## Probable methyltransferase PMT7 (At5g04060) in Arabidopsis thaliana [Q9LZA4]

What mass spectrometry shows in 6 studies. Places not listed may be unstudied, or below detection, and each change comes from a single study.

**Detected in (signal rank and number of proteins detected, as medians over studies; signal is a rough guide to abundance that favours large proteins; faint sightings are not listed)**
- root: #3300 of 7600 (3 studies, 1300 to 3600)
- whole plant: #6700 of 10000 (1 study)

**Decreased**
- seeds of Arabidopsis thaliana accession Cvi-0 vs seeds of Arabidopsis thaliana accession Col-0 | Cvi-0 vs Col-0, imbibed seeds, polysomal fraction | 3.8× (n=3)
- whole seedlings of Arabidopsis thaliana Col-0 grown 3 days in the dark | 72 h white light vs 0 h (etiolated) | 4.7× (n=3)
- whole seedlings of Arabidopsis thaliana Col-0 grown 3 days in the dark | 96 h white light vs 0 h (etiolated) | 5× (n=3)